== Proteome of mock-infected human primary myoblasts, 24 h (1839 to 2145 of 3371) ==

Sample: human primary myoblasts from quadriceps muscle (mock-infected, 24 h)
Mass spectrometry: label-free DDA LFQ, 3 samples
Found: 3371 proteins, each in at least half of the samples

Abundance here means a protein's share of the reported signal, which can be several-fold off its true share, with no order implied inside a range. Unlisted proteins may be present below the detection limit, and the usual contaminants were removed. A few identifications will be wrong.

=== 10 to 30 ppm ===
AASDHPPT (L-aminoadipate-semialdehyde dehydrogenase-phosphopantetheinyl transferase)
ABRACL (Costars family protein ABRACL)
ACAP2 (Arf-GAP with coiled-coil, ANK repeat and PH domain-containing protein 2)
ACO1 (Cytoplasmic aconitate hydratase)
ACTL6A (Actin-like protein 6A)
ACTR10 (Actin-related protein 10)
ADD3 (Gamma-adducin)
ADIRF (Adipogenesis regulatory factor)
AIDA (Axin interactor, dorsalization-associated protein)
AIP (AH receptor-interacting protein)
AKR1C1 (Aldo-keto reductase family 1 member C1)
AKT1S1 (Proline-rich AKT1 substrate 1)
ALDH1L2 (Mitochondrial 10-formyltetrahydrofolate dehydrogenase)
ALG5 (Dolichyl-phosphate beta-glucosyltransferase)
APP (Amyloid-beta precursor protein)
APPL1 (DCC-interacting protein 13-alpha)
ARFGAP2 (ADP-ribosylation factor GTPase-activating protein 2)
ARMT1 (Damage-control phosphatase ARMT1)
ARPP19 (cAMP-regulated phosphoprotein 19)
ASAP2 (Arf-GAP with SH3 domain, ANK repeat and PH domain-containing protein 2)
ATG3 (Ubiquitin-like-conjugating enzyme ATG3)
ATP13A1 (Endoplasmic reticulum transmembrane helix translocase)
B4GALT1 (Beta-1,4-galactosyltransferase 1)
BCAR1 (Breast cancer anti-estrogen resistance protein 1)
BICD2 (Protein bicaudal D homolog 2)
BRCC3 (Lys-63-specific deubiquitinase BRCC36)
BROX (BRO1 domain-containing protein BROX)
CAB39 (Calcium-binding protein 39)
CAMK2G (Calcium/calmodulin-dependent protein kinase type II subunit gamma)
CAVIN4 (Caveolae-associated protein 4)
CBFB (Core-binding factor subunit beta)
CCDC9B (Coiled-coil domain-containing protein 9B)
CCN1 (CCN family member 1)
CDC42EP3 (Cdc42 effector protein 3)
CDC5L (Cell division cycle 5-like protein)
CDK5RAP3 (CDK5 regulatory subunit-associated protein 3)
CERCAM (Inactive glycosyltransferase 25 family member 3)
CHD4 (Chromodomain-helicase-DNA-binding protein 4)
CHMP2B (Charged multivesicular body protein 2b)
CHP1 (Calcineurin B homologous protein 1)
CHTOP (Chromatin target of PRMT1 protein)
CIAO1 (Probable cytosolic iron-sulfur protein assembly protein CIAO1)
CIAO2B (Cytosolic iron-sulfur assembly component 2B)
CMAS (N-acylneuraminate cytidylyltransferase)
CNOT1 (CCR4-NOT transcription complex subunit 1)
COASY (Bifunctional coenzyme A synthase)
COL6A2 (Collagen alpha-2(VI) chain)
COMMD2 (COMM domain-containing protein 2)
COMMD4 (COMM domain-containing protein 4)
COPG2 (Coatomer subunit gamma-2)
COX6B1 (Cytochrome c oxidase subunit 6B1)
COX6C (Cytochrome c oxidase subunit 6C)
CPQ (Carboxypeptidase Q)
CRLF1 (Cytokine receptor-like factor 1)
CSK (Tyrosine-protein kinase CSK)
CSNK2A2 (Casein kinase II subunit alpha')
CTBP1 (C-terminal-binding protein 1)
CTTNBP2NL (CTTNBP2 N-terminal-like protein)
CYBRD1 (Plasma membrane ascorbate-dependent reductase CYBRD1)
DCAF8 (DDB1- and CUL4-associated factor 8)
DDX23 (Probable ATP-dependent RNA helicase DDX23)
DHRS7 (Dehydrogenase/reductase SDR family member 7)
DNAJC10 (DnaJ homolog subfamily C member 10)
DNPH1 (5-hydroxymethyl-dUMP N-hydrolase)
DPM1 (Dolichol-phosphate mannosyltransferase subunit 1)
DTD1 (D-aminoacyl-tRNA deacylase 1)
DYNLT3 (Dynein light chain Tctex-type 3)
EEF1E1 (Eukaryotic translation elongation factor 1 epsilon-1)
EIF2B2 (Translation initiation factor eIF2B subunit beta)
EIF2B4 (Translation initiation factor eIF2B subunit delta)
ELMOD2 (ELMO domain-containing protein 2)
ENDOD1 (Endonuclease domain-containing 1 protein)
ENOPH1 (Enolase-phosphatase E1)
EPM2AIP1 (EPM2A-interacting protein 1)
EPS8 (Epidermal growth factor receptor kinase substrate 8)
EPS8L2 (Epidermal growth factor receptor kinase substrate 8-like protein 2)
ERLIN1 (Erlin-1)
EXOC2 (Exocyst complex component 2)
EXOC3 (Exocyst complex component 3)
EXOC5 (Exocyst complex component 5)
EXOC6B (Exocyst complex component 6B)
FADD (FAS-associated death domain protein)
FAHD1 (Oxaloacetate tautomerase FAHD1, mitochondrial)
FAHD2A/FAHD2B (Oxaloacetate tautomerase FAHD2A, mitochondrial)
FAM114A2 (Protein FAM114A2)
FARP1 (FERM, ARHGEF and pleckstrin domain-containing protein 1)
FAT1 (Protocadherin Fat 1)
FMR1 (Fragile X messenger ribonucleoprotein 1)
GABARAP (Gamma-aminobutyric acid receptor-associated protein)
GCC2 (GRIP and coiled-coil domain-containing protein 2)
GMDS (GDP-mannose 4,6 dehydratase)
GNAI3 (Guanine nucleotide-binding protein G(i) subunit alpha-3)
GNG5 (Guanine nucleotide-binding protein G(I)/G(S)/G(O) subunit gamma-5)
GNPDA2 (Glucosamine-6-phosphate deaminase 2)
GOLIM4 (Golgi integral membrane protein 4)
GREM1 (Gremlin-1)
GSTM2 (Glutathione S-transferase Mu 2)
HDAC2 (Histone deacetylase 2)
HDDC2 (5'-deoxynucleotidase HDDC2)
HDGFL3 (Hepatoma-derived growth factor-related protein 3)
HIBADH (3-hydroxyisobutyrate dehydrogenase, mitochondrial)
HINT2 (Adenosine 5'-monophosphoramidase HINT2)
HLA-B (HLA class I histocompatibility antigen, B alpha chain)
HM13 (Signal peptide peptidase)
HMOX2 (Heme oxygenase 2)
HSPBP1 (Hsp70-binding protein 1)
IAH1 (Isoamyl acetate-hydrolyzing esterase 1 homolog)
IDH3B (Isocitrate dehydrogenase [NAD] subunit beta, mitochondrial)
IGBP1 (Immunoglobulin-binding protein 1)
IMPDH1 (Inosine-5'-monophosphate dehydrogenase 1)
INPPL1 (Phosphatidylinositol 3,4,5-trisphosphate 5-phosphatase 2)
ISOC2 (Isochorismatase domain-containing protein 2)
ITGA6 (Integrin alpha-6)
KIFBP (KIF-binding protein)
KYAT3 (Kynurenine--oxoglutarate transaminase 3)
L3HYPDH (Trans-3-hydroxy-L-proline dehydratase)
LAMTOR2 (Ragulator complex protein LAMTOR2)
LGALS3BP (Galectin-3-binding protein)
LNPEP (Leucyl-cystinyl aminopeptidase)
LPCAT2 (Lysophosphatidylcholine acyltransferase 2)
LRRC40 (Leucine-rich repeat-containing protein 40)
LSM1 (U6 snRNA-associated Sm-like protein LSm1)
LSM3 (U6 snRNA-associated Sm-like protein LSm3)
LSM4 (U6 snRNA-associated Sm-like protein LSm4)
LSM7 (U6 snRNA-associated Sm-like protein LSm7)
LZTFL1 (Leucine zipper transcription factor-like protein 1)
MACROH2A2 (Core histone macro-H2A.2)
MAN2B1 (Lysosomal alpha-mannosidase)
MARCKSL1 (MARCKS-related protein)
MCAM (Cell surface glycoprotein MUC18)
MEMO1 (Protein MEMO1)
MFF (Mitochondrial fission factor)
MIA3 (Transport and Golgi organization protein 1 homolog)
MLH3 (DNA mismatch repair protein Mlh3)
MMP14 (Matrix metalloproteinase-14)
MMS19 (MMS19 nucleotide excision repair protein homolog)
MPI (Mannose-6-phosphate isomerase)
MSI2 (RNA-binding protein Musashi homolog 2)
MTCH1 (Mitochondrial carrier homolog 1)
MTHFD1L (Monofunctional C1-tetrahydrofolate synthase, mitochondrial)
MTOR (Serine/threonine-protein kinase mTOR)
MYO1E (Unconventional myosin-Ie)
NDUFA13 (NADH dehydrogenase [ubiquinone] 1 alpha subcomplex subunit 13)
NDUFS2 (NADH dehydrogenase [ubiquinone] iron-sulfur protein 2, mitochondrial)
NDUFS3 (NADH dehydrogenase [ubiquinone] iron-sulfur protein 3, mitochondrial)
NENF (Neudesin)
NF2 (Merlin)
NHERF1 (Na(+)/H(+) exchange regulatory cofactor NHE-RF1)
NIT1 (Deaminated glutathione amidase)
NLN (Neurolysin, mitochondrial)
NOP2 (28S rRNA (cytosine(4447)-C(5))-methyltransferase)
NSDHL (Sterol-4-alpha-carboxylate 3-dehydrogenase, decarboxylating)
NUDT16 (U8 snoRNA-decapping enzyme)
NUP133 (Nuclear pore complex protein Nup133)
NUP214 (Nuclear pore complex protein Nup214)
NUP54 (Nucleoporin p54)
NUP98 (Nuclear pore complex protein Nup98-Nup96)
OGA (Protein O-GlcNAcase)
OSBPL3 (Oxysterol-binding protein-related protein 3)
OSBPL8 (Oxysterol-binding protein-related protein 8)
PADI2 (Protein-arginine deiminase type-2)
PAFAH1B3 (Platelet-activating factor acetylhydrolase IB subunit alpha1)
PAK1 (Serine/threonine-protein kinase PAK 1)
PBDC1 (Protein PBDC1)
PDE4DIP (Myomegalin)
PES1 (Pescadillo homolog)
PGAM5 (Serine/threonine-protein phosphatase PGAM5, mitochondrial)
PHLDB2 (Pleckstrin homology-like domain family B member 2)
PIGS (GPI-anchor transamidase component PIGS)
PKP1 (Plakophilin-1)
PLCB3 (1-phosphatidylinositol 4,5-bisphosphate phosphodiesterase beta-3)
PMM2 (Phosphomannomutase 2)
PMPCA (Mitochondrial-processing peptidase subunit alpha)
PMPCB (Mitochondrial-processing peptidase subunit beta)
PNPLA8 (Calcium-independent phospholipase A2-gamma)
POGLUT3 (Protein O-glucosyltransferase 3)
PPA2 (Inorganic pyrophosphatase 2, mitochondrial)
PPFIA1 (Liprin-alpha-1)
PPIL3 (Peptidyl-prolyl cis-trans isomerase-like 3)
PPM1G (Protein phosphatase 1G)
PPP1CC (Serine/threonine-protein phosphatase PP1-gamma catalytic subunit)
PPP1R9B (Neurabin-2)
PPP3R1 (Calcineurin subunit B type 1)
PPP4R1 (Serine/threonine-protein phosphatase 4 regulatory subunit 1)
PRKG1 (cGMP-dependent protein kinase 1)
PRPF6 (Pre-mRNA-processing factor 6)
PSMF1 (Proteasome inhibitor PI31 subunit)
PTGIS (Prostacyclin synthase)
PTRHD1 (Putative peptidyl-tRNA hydrolase PTRHD1)
PYCR2 (Pyrroline-5-carboxylate reductase 2)
Q6ZSR9 (Uncharacterized protein FLJ45252)
QKI (KH domain-containing RNA-binding protein QKI)
QNG1 (Queuosine 5'-phosphate N-glycosylase/hydrolase)
RAB23 (Ras-related protein Rab-23)
RAB35 (Ras-related protein Rab-35)
RAB5B (Ras-related protein Rab-5B)
RABEP2 (Rab GTPase-binding effector protein 2)
RABGGTB (Geranylgeranyl transferase type-2 subunit beta)
RANBP3 (Ran-binding protein 3)
RAP2B (Ras-related protein Rap-2b)
RBM24/RBM38 (RNA-binding protein 24)
RBP1 (Retinol-binding protein 1)
RDH11 (Retinol dehydrogenase 11)
RELCH (RAB11-binding protein RELCH)
RER1 (Protein RER1)
RMDN3 (Regulator of microtubule dynamics protein 3)
RNF213 (E3 ubiquitin-protein ligase RNF213)
RPA2 (Replication protein A 32 kDa subunit)
RPRD1B (Regulation of nuclear pre-mRNA domain-containing protein 1B)
RPS6KA3 (Ribosomal protein S6 kinase alpha-3)
RRAGA (Ras-related GTP-binding protein A)
RRAGC/RRAGD (Ras-related GTP-binding protein C)
RRAS2 (Ras-related protein R-Ras2)
RRM2B (Ribonucleoside-diphosphate reductase subunit M2 B)
RRS1 (Ribosome biogenesis regulatory protein homolog)
RUFY1 (RUN and FYVE domain-containing protein 1)
SAMM50 (Sorting and assembly machinery component 50 homolog)
SAP18 (Histone deacetylase complex subunit SAP18)
SAR1B (Small COPII coat GTPase SAR1B)
SART3 (Spliceosome associated factor 3, U4/U6 recycling protein)
SCAMP1 (Secretory carrier-associated membrane protein 1)
SDHB (Succinate dehydrogenase [ubiquinone] iron-sulfur subunit, mitochondrial)
SDSL (Serine dehydratase-like)
SEC11A (Signal peptidase complex catalytic subunit SEC11A)
SELENOF (Selenoprotein F)
SEPTIN8 (Septin-8)
SETD3 (Actin-histidine N-methyltransferase)
SETD7 (Histone-lysine N-methyltransferase SETD7)
SF3B4 (Splicing factor 3B subunit 4)
SF3B5 (Splicing factor 3B subunit 5)
SH3GLB2 (Endophilin-B2)
SH3PXD2A (SH3 and PX domain-containing protein 2A)
SIRPA/SIRPB1 (Tyrosine-protein phosphatase non-receptor type substrate 1)
SLAIN2 (SLAIN motif-containing protein 2)
SLC12A4 (Solute carrier family 12 member 4)
SLC1A5 (Neutral amino acid transporter B(0))
SLC25A11 (Mitochondrial 2-oxoglutarate/malate carrier protein)
SLC35F6 (Solute carrier family 35 member F6)
SLC44A2 (Choline transporter-like protein 2)
SLIRP (SRA stem-loop-interacting RNA-binding protein, mitochondrial)
SMC1A (Structural maintenance of chromosomes protein 1A)
SMPD1 (Sphingomyelin phosphodiesterase)
SNAPIN (SNARE-associated protein Snapin)
SNRPB2 (U2 small nuclear ribonucleoprotein B'')
SNRPC (U1 small nuclear ribonucleoprotein C)
SNX9 (Sorting nexin-9)
SORT1 (Sortilin)
SPART (Spartin)
SPECC1L (Cytospin-A)
SPEN (Msx2-interacting protein)
SPR (Sepiapterin reductase)
SPRYD7 (SPRY domain-containing protein 7)
SRRM1 (Serine/arginine repetitive matrix protein 1)
SRSF11 (Serine/arginine-rich splicing factor 11)
SSRP1 (FACT complex subunit SSRP1)
STAT2 (Signal transducer and activator of transcription 2)
STIM1 (Stromal interaction molecule 1)
STK10 (Serine/threonine-protein kinase 10)
STOM (Stomatin)
STRN3 (Striatin-3)
STRN4 (Striatin-4)
STXBP3 (Syntaxin-binding protein 3)
SUCLA2 (Succinate--CoA ligase [ADP-forming] subunit beta, mitochondrial)
SUCLG2 (Succinate--CoA ligase [GDP-forming] subunit beta, mitochondrial)
SUMO3 (Small ubiquitin-related modifier 3)
SUPT16H (FACT complex subunit SPT16)
SYNPO2L (Synaptopodin 2-like protein)
TBC1D13 (TBC1 domain family member 13)
TBCD (Tubulin-specific chaperone D)
TCEAL3/TCEAL5/TCEAL6 (Transcription elongation factor A protein-like 3)
TCIRG1 (V-type proton ATPase 116 kDa subunit a 3)
TECR (Very-long-chain enoyl-CoA reductase)
TFRC (Transferrin receptor protein 1)
TGOLN2 (Trans-Golgi network integral membrane protein 2)
THUMPD1 (THUMP domain-containing protein 1)
TIAL1 (Nucleolysin TIAR)
TIMM13 (Mitochondrial import inner membrane translocase subunit Tim13)
TM9SF2 (Transmembrane 9 superfamily member 2)
TMCO1 (Calcium load-activated calcium channel)
TMEM165 (Putative divalent cation/proton antiporter TMEM165)
TRAPPC3 (Trafficking protein particle complex subunit 3)
TRNT1 (CCA tRNA nucleotidyltransferase 1, mitochondrial)
TTC9C (Tetratricopeptide repeat protein 9C)
UBA5 (Ubiquitin-like modifier-activating enzyme 5)
UBE2H (Ubiquitin-conjugating enzyme E2 H)
UBE2I (SUMO-conjugating enzyme UBC9)
UBE2V2 (Ubiquitin-conjugating enzyme E2 variant 2)
UBE2Z (Ubiquitin-conjugating enzyme E2 Z)
UBL5 (Ubiquitin-like protein 5)
UBQLN2 (Ubiquilin-2)
UMPS (Uridine 5'-monophosphate synthase)
UQCRQ (Cytochrome b-c1 complex subunit 8)
VAMP5 (Vesicle-associated membrane protein 5)
VPS11 (Vacuolar protein sorting-associated protein 11 homolog)
VPS18 (Vacuolar protein sorting-associated protein 18 homolog)
VPS26B (Vacuolar protein sorting-associated protein 26B)
WDFY1 (WD repeat and FYVE domain-containing protein 1)
WDR5 (WD repeat-containing protein 5)
XPOT (Exportin-T)
XRCC4 (DNA repair protein XRCC4)
XRN2 (5'-3' exoribonuclease 2)
ZC3H14 (Zinc finger CCCH domain-containing protein 14)
ZC3H15 (Zinc finger CCCH domain-containing protein 15)
ZC3HAV1 (Zinc finger CCCH-type antiviral protein 1)
ZFR (Zinc finger RNA-binding protein)
ZNF185 (Zinc finger protein 185)
ZNF207 (BUB3-interacting and GLEBS motif-containing protein ZNF207)